Title: PSAP (Prosaposin), Ovis aries

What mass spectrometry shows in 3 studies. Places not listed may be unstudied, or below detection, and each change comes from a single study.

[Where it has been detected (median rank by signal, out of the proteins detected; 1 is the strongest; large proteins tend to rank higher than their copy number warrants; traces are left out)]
- lymphatic muscle cells [no. 150 of 770 (1 study)]
- sperm [no. 380 of 580 (1 study)]
- liver [no. 1100 of 3400 (1 study)]